# Fpr2 Formyl peptide receptor 2 in Mus musculus [O88536]

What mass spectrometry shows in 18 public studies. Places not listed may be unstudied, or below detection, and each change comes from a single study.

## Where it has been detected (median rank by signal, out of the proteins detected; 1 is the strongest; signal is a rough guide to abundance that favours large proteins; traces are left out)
Hoxb8-derived neutrophils — #270 of 3900 (1 study)
blood myeloid cells — #860 of 6000 (1 study)
bone marrow neutrophils — #870 of 4100 (2 studies, 870 to 880)
calvaria — #1300 of 4600 (1 study)
monocytic MDSCs — #840 of 1900 (1 study)
forearm bone — #1600 of 6400 (1 study)
pelvis — #1700 of 6100 (1 study)
liver-recruited macrophages — #1600 of 4600 (1 study)
spinal cord macrophages — #2200 of 8400 (1 study)
kidney abscess (Mus musculus with Staphylococcus aureus) — #1100 of 2100 (1 study)
femur — #2000 of 6200 (1 study)
lung neutrophils — #1600 of 4000 (2 studies, 880 to 2400)
synovial fluid — #1200 of 2000 (1 study)
alveolar macrophages — #1900 of 4000 (1 study)
bone marrow — #3000 of 7600 (2 studies, 2100 to 3800)
colon — #4200 of 7500 (1 study)

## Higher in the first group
day 4 neutrophils vs day 0 progenitors, control cells — neutrophils differentiated from mouse Hoxb8 cells for 4 days vs mouse Hoxb8 cell-derived progenitors, before differentiation — quantified only in d4 control (n=3)
monocytic MDSC vs TAM — purified monocytic myeloid-derived suppressor cells differentiated ex vivo from bone marrow of C57BL/6 mice vs ex vivo differentiated bone marrow-derived myeloid cells of C57BL/6 mice cultured in B16F0-MCSF conditioned medium — 9.6-fold (n=3)
imiquimod with vehicle gel vs vehicle gel only — back skin of adult mice — 7-fold (n=6)

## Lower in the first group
zileuton vs vehicle gel, both with imiquimod — back skin of adult mice — 1.6-fold (n=6)
cligosiban vs vehicle gel, both with imiquimod — back skin of adult mice — 1.9-fold (n=6)

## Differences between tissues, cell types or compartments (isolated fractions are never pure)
FnBPA5-positive vs FnBPA5-negative regions — Salmonella-infected cecal mucosa of adult C57BL/6 mice, laser-capture microdissected, day 3 after infection — 3.9-fold higher (n=4)
abscess vs cortex, 4 days post infection — Mus musculus — quantified only in Abscess 4 dpi (n=3)